== Rattus norvegicus Adenosine deaminase domain-containing protein 1 (Adad1) ==

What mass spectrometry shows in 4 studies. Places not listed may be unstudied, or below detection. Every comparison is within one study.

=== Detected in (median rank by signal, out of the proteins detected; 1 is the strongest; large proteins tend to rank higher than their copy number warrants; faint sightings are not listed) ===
* spermatids | no. 530 of 4200 (1 study)
* spermatocytes | no. 680 of 4300 (1 study)
* testis | no. 1100 of 2900 (3 studies, 1100 to 1400)
* Sertoli cells | no. 2900 of 4400 (1 study)

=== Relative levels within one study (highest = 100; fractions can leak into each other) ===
* testis 100, kidney 30

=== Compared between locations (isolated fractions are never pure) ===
* Rattus norvegicus; testis vs liver, both fresh frozen: quantified only in testis frozen (n=4)
* Rattus norvegicus; testis vs kidney: 3.4× higher (n=4)